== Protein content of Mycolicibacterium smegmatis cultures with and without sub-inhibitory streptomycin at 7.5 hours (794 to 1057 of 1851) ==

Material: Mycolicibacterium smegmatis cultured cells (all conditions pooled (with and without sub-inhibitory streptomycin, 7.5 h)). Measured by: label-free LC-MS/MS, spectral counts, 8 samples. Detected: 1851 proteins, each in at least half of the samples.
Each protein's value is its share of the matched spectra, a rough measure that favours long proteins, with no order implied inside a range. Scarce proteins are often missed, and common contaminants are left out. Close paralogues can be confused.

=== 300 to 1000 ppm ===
• deoC deoxyribose-phosphate aldolase
• gabD2 Putative succinate-semialdehyde dehydrogenase [NADP(+)]
• infA Translation initiation factor IF-1
• MSMEG_0078 ESX-1 secretion-associated protein EspA/EspE-like domain-containing protein
• MSMEG_0114 extracellular solute-binding protein, family protein 3
• MSMEG_0187 acetyltransferase
• MSMEG_0212 Lyase
• MSMEG_0309 aldehyde dehydrogenase family protein
• MSMEG_0445 amidohydrolase family protein
• MSMEG_0628 amidohydrolase family protein
• MSMEG_0882 Uncharacterized protein
• MSMEG_0884 glyoxalase family protein
• MSMEG_0983 two-component system response regulator
• MSMEG_1112 aconitate hydratase, putative
• MSMEG_1136 Secreted protein
• MSMEG_1340 UPF0336 protein MSMEG_1340
• MSMEG_1403 cutinase superfamily protein
• MSMEG_1480 Putative S-adenosyl-L-methionine-dependent methyltransferase MSMEG_1480/MSMEI_1444
• MSMEG_1762 piperideine-6-carboxylic acid dehydrogenase
• MSMEG_1805 Uncharacterized protein
• MSMEG_1926 phosphoglycerate mutase family protein
• MSMEG_2070 acyl-CoA dehydrogenase family protein
• MSMEG_2073 CAIB/BAIF family protein
• MSMEG_2280
• MSMEG_2360 4-coumarate:CoA ligase
• MSMEG_2397 transcriptional regulatory protein, AsnC family protein
• MSMEG_2468 L-carnitine dehydratase/bile acid-inducible protein F
• MSMEG_2622 Conserved hypothetical alanine rich protein
• MSMEG_2771 TrkA protein
• MSMEG_3380 pyridoxamine 5'-phosphate oxidase-related, FMN-binding
• MSMEG_3494 putative secreted protein
• MSMEG_3764 UPF0434 protein MSMEG_3764
• MSMEG_3839 DNA polymerase I
• MSMEG_4207 Universal stress protein MSMEG_4207
• MSMEG_4329 propionyl-CoA carboxylase beta chain
• MSMEG_5042 ATP-dependent rna helicase, dead/deah box family protein
• MSMEG_5629 SMP-30/Gluconolactonase/LRE-like region domain-containing protein
• MSMEG_5658 epoxide hydrolase
• MSMEG_5903 Oxidoreductase, short chain dehydrogenase/reductase family protein
• MSMEG_5927 Uncharacterized protein
• MSMEG_6337 Phosphotransferase enzyme family protein
• MSMEG_6352 DUF4334 domain-containing protein
• MSMEG_6584 acyl-CoA dehydrogenase
• MSMEG_6665 integral membrane protein
• MSMEG_6747 oxidoreductase
• MSMEG_6772 homoserine O-acetyltransferase
• nagA N-acetylglucosamine-6-phosphate deacetylase
• orB alpha oxoglutarate ferredoxin oxidoreductase, beta subunit
• pncB putative nicotinate phosphoribosyltransferase
• pyrB Aspartate carbamoyltransferase catalytic subunit
• pyrH Uridylate kinase
• rph Ribonuclease PH
• rplQ Large ribosomal subunit protein bL17
• rpsS Small ribosomal subunit protein uS19
• ureG urease accessory protein UreG

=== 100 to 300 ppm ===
• alr Alanine racemase
• argG Argininosuccinate synthase
• aroB 3-dehydroquinate synthase
• aspS Aspartate--tRNA(Asp/Asn) ligase
• atzF allophanate hydrolase
• bioA adenosylmethionine-8-amino-7-oxononanoate transaminase
• carA carbamoyl-phosphate synthase, small subunit
• cysM cysteine synthase B
• dgt Deoxyguanosinetriphosphate triphosphohydrolase-like protein
• eccA1 ESX-1 secretion system protein EccA1
• eutC ethanolamine ammonia-lyase, light chain
• fbaA fructose-bisphosphate aldolase, class II
• fmt Methionyl-tRNA formyltransferase
• gatC Aspartyl/glutamyl-tRNA(Asn/Gln) amidotransferase subunit C
• hemB delta-aminolevulinic acid dehydratase
• hisE Phosphoribosyl-ATP pyrophosphatase
• hypE hydrogenase expression/formation protein HypE
• ilvA threonine dehydratase
• iscS cysteine desulfurase IscS
• ksgA dimethyladenosine transferase
• kshA 3-ketosteroid-9-alpha-monooxygenase, oxygenase component
• ltaE L-threonine aldolase, low-specificity
• lysS lysyl-tRNA synthetase
• mqo Probable malate:quinone oxidoreductase
• mshC L-cysteine:1D-myo-inositol 2-amino-2-deoxy-alpha-D-glucopyranoside ligase
• MSMEG_0020 Periplasmic binding protein
• MSMEG_0033 protein phosphatase 2C
• MSMEG_0058 Secretion protein EspD
• MSMEG_0086 1-phosphofructokinase
• MSMEG_0087 glucitol operon repressor
• MSMEG_0096 peroxisomal hydratase-dehydrogenase-epimerase
• MSMEG_0102 putative acyl-CoA dehydrogenase
• MSMEG_0166 GntR-family protein transcriptional regulator
• MSMEG_0215 YhhW family protein
• MSMEG_0238 O-acetylhomoserine/O-acetylserine sulfhydrylase
• MSMEG_0242 Haemophore haem-binding domain-containing protein
• MSMEG_0282 Ethyl tert-butyl ether degradation protein EthD
• MSMEG_0369 DUF4194 domain-containing protein
• MSMEG_0394 Uncharacterized protein
• MSMEG_0404 sigma associated protein
• MSMEG_0415 NADH-fmn oxidoreductase
• MSMEG_0447 Uncharacterized protein
• MSMEG_0472 putative lipoprotein
• MSMEG_0539 transcriptional regulator, Crp/Fnr family protein
• MSMEG_0551 ABC nitrate/sulfonate/bicarbonate transporter, ATPase subunit
• MSMEG_0637 iron-sulfur binding oxidoreductase
• MSMEG_0639 oligopeptide transport ATP-binding protein AppF
• MSMEG_0686 oxidoreductase
• MSMEG_0741 Luciferase-like domain-containing protein
• MSMEG_0753 DUF4878 domain-containing protein
• MSMEG_0806 Hydrolase
• MSMEG_0824 KANL3/Tex30 alpha/beta hydrolase-like domain-containing protein
• MSMEG_0842 Uncharacterized protein
• MSMEG_0863 short chain dehydrogenase
• MSMEG_0867 Hydrolase
• MSMEG_0989 Uncharacterized protein
• MSMEG_1053 Pyrrolo-quinoline quinone repeat domain-containing protein
• MSMEG_1066 Uncharacterized protein
• MSMEG_1089 Uncharacterized protein
• MSMEG_1341 MaoC family protein
• MSMEG_1374 ribose ABC transporter, periplasmic binding protein
• MSMEG_1376 putative xylulose kinase
• MSMEG_1387 putative acyl-CoA dehydrogenase
• MSMEG_1410 carveol dehydrogenase
• MSMEG_1419 Mitomycin antibiotics/polyketide fumonisin biosynthesis protein
• MSMEG_1428 glucose-methanol-choline oxidoreductase
• MSMEG_1637 periplasmic sensor signal transduction histidine kinase
• MSMEG_1661 D-alanyl-D-alanine carboxypeptidase
• MSMEG_1675 pyrimidine-nucleoside phosphorylase
• MSMEG_1682 flavin-containing monooxygenase FMO
• MSMEG_1703 amidohydrolase
• MSMEG_1758 Uncharacterized protein
• MSMEG_1812 Acetyl-/propionyl-coenzyme A carboxylase AccE5
• MSMEG_1824 transcriptional regulator, LytR family protein
• MSMEG_1868 Uncharacterized protein
• MSMEG_1891 Abasic site processing protein
• MSMEG_1932 MmpS3 protein
• MSMEG_1936 Peptidase metallopeptidase domain-containing protein
• MSMEG_1945 ion channel membrane protein
• MSMEG_1946 NADH pyrophosphatase
• MSMEG_1959 UPF0182 protein MSMEG_1959/MSMEI_1915
• MSMEG_2045 Monoxygenase
• MSMEG_2083 inositol monophosphatase
• MSMEG_2112 secreted protein
• MSMEG_2117 beta-glucoside-specific EII permease
• MSMEG_2122 dihydroxyacetone kinase, L subunit
• MSMEG_2201 ZbpA protein
• MSMEG_2350 Probable S-adenosylmethionine-dependent methyltransferase MSMEG_2350/MSMEI_2290
• MSMEG_2376 Uncharacterized protein
• MSMEG_2434 SnoaL-like domain-containing protein
• MSMEG_2529 glyoxylate reductase
• MSMEG_2539 thiopurine S-methyltransferase (tpmt) superfamily protein
• MSMEG_2598 short chain dehydrogenase
• MSMEG_2648 Sfp-type phosphopantetheinyl transferase
• MSMEG_2652 iron repressor protein
• MSMEG_2688 antibiotic biosynthesis monooxygenase domain protein
• MSMEG_2728 glutamate transport ATP-binding protein GluA
• MSMEG_2754 DUF3039 domain-containing protein
• MSMEG_2786 Hydrolase, alpha/beta fold family protein
• MSMEG_2787 putative riboflavin biosynthesis protein RibD
• MSMEG_2850 mycobacterial family protein 11 protein
• MSMEG_2926 glycine betaine/carnitine/choline transport ATP-binding protein opuCA
• MSMEG_2953 ethyl tert-butyl ether degradation EthD
• MSMEG_3056 ABC transporter ATP-binding protein
• MSMEG_3111 extracellular solute-binding protein, family protein 1
• MSMEG_3126 SUF system FeS assembly protein, NifU family protein
• MSMEG_3155 band 7 protein
• MSMEG_3216 peroxiredoxin Q
• MSMEG_3238 3-mercaptopyruvate sulfurtransferase
• MSMEG_3259 acyl-CoA dehydrogenase
• MSMEG_3262 L-xylulose reductase
• MSMEG_3422 D-isomer specific 2-hydroxyacid dehydrogenase, NAD-binding
• MSMEG_3477 possible inv protein
• MSMEG_3492 phosphodiesterase
• MSMEG_3500 Peroxide stress protein YaaA
• MSMEG_3513 enhanced intracellular survival protein
• MSMEG_3543 soluble secreted antigen MPT53
• MSMEG_3608 acetyl-CoA acetyltransferase
• MSMEG_3609 hydride transferase 1
• MSMEG_3628 ComA operon protein 2
• MSMEG_3657 succinate dehydrogenase
• MSMEG_3804 Phage shock protein A (IM30)
• MSMEG_3819 Uncharacterized protein
• MSMEG_3888 Protein pafC
• MSMEG_3906 tRNA (adenine-N(1)-)-methyltransferase
• MSMEG_4121 GntR-family protein transcriptional regulator
• MSMEG_4167 alcohol dehydrogenase B
• MSMEG_4221 Purine nucleoside phosphorylase
• MSMEG_4232
• MSMEG_4242 transcriptional regulatory protein
• MSMEG_4262 ubiquinol-cytochrome c reductase iron-sulfur subunit
• MSMEG_4265 MmpS3 protein
• MSMEG_4320 alkyl hydroperoxide reductase/ Thiol specific antioxidant/ Mal allergen
• MSMEG_4353 Uncharacterized protein
• MSMEG_4537 major membrane protein I
• MSMEG_4583 ATPase associated with various cellular activities
• MSMEG_4647 carbohydrate kinase, PfkB, putative
• MSMEG_4681 DUF1542 domain-containing protein
• MSMEG_4689 DUF732 domain-containing protein
• MSMEG_4723 Helicase HerA-like C-terminal domain-containing protein
• MSMEG_4742 clavaldehyde dehydrogenase
• MSMEG_4909 Uncharacterized protein
• MSMEG_4934 ATP:cob(I)alamin adenosyltransferase
• MSMEG_4977 3'(2'),5-bisphosphonucleoside 3'(2')-phosphohydrolase
• MSMEG_5015 secreted protein
• MSMEG_5029 alkanal monooxygenase alpha chain
• MSMEG_5068 Mrp protein
• MSMEG_5156 base excision DNA repair protein, HhH-GPD family protein
• MSMEG_5185 enoyl-CoA hydratase PaaB
• MSMEG_5245 universal stress protein family protein
• MSMEG_5440 deoxyribonuclease
• MSMEG_5454 choloylglycine hydrolase, putative
• MSMEG_5478 hydroxypyruvate isomerase, putative
• MSMEG_5484 Uncharacterized protein
• MSMEG_5557 Secreted protein
• MSMEG_5590 Putative glutamate--cysteine ligase 2-3
• MSMEG_5614 3-keto-5-aminohexanoate cleavage enzyme
• MSMEG_5639 enoyl-CoA hydratase
• MSMEG_5664 binding protein
• MSMEG_5666 DUF2630 domain-containing protein
• MSMEG_5676 citrate synthase
• MSMEG_5687 23s ribosomal RNA methyltransferase
• MSMEG_5695 glutathione S-transferase
• MSMEG_5702 molybdenum cofactor synthesis domain protein
• MSMEG_5707 cupin domain protein
• MSMEG_5726 Uncharacterized protein
• MSMEG_5732 monooxygenase
• MSMEG_5796 Glycine cleavage T-protein (aminomethyl transferase)
• MSMEG_5875 Uncharacterized protein
• MSMEG_5884 3-hydroxyisobutyrate dehydrogenase family protein
• MSMEG_5904 conserved domain protein
• MSMEG_6020 D-xylose-binding periplasmic protein
• MSMEG_6024 acetoacetyl-CoA synthase
• MSMEG_6031 Putative short-chain type dehydrogenase/reductase MSMEG_6031/MSMEI_5872
• MSMEG_6037 2-hydroxy-6-ketonona-2,4-dienedioic acid hydrolase
• MSMEG_6128 two-component system response regulator
• MSMEG_6190 metallo-beta-lactamase family protein
• MSMEG_6227 transcriptional regulator, PadR family protein
• MSMEG_6284 cyclopropane-fatty-acyl-phospholipid synthase
• MSMEG_6328 tRNA adenosine deaminase
• MSMEG_6399 antigen 85-C
• MSMEG_6485 ATP binding protein
• MSMEG_6502 EfeO-type cupredoxin-like domain-containing protein
• MSMEG_6541 anti-sigma factor antagonist
• MSMEG_6577 methylmalonyl-CoA carboxyltransferase 12S subunit
• MSMEG_6596 5,10-methylenetetrahydrofolate reductase
• ndh NADH dehydrogenase
• nrdE1/nrdE2 Ribonucleoside-diphosphate reductase subunit alpha 1
• pE Acyltransferase PE
• PE35 Uncharacterized PE family protein PE35
• pknB Serine/threonine-protein kinase PknB
• pntA NAD(P) transhydrogenase, alpha subunit
• prrA DNA-binding response regulator PrrA
• pruA 1-pyrroline-5-carboxylate dehydrogenase
• purQ phosphoribosylformylglycinamidine synthase I
• rdgB non-canonical purine NTP pyrophosphatase, RdgB/HAM1 family protein
• regX3 Sensory transduction protein RegX3
• ribE riboflavin synthase, alpha subunit
• rpsK Small ribosomal subunit protein uS11
• tatA Sec-independent protein translocase protein TatA
• thiO glycine oxidase ThiO
• topoN Topoisomerase subunit TopoN
• treS Trehalose synthase/amylase TreS
• trpB tryptophan synthase, beta subunit
• truB tRNA pseudouridine synthase B
• tylF Macrocin-O-methyltransferase
• vgb Virginiamycin B lyase
• whiB2 Transcriptional regulator WhiB2
• yajC preprotein translocase, YajC subunit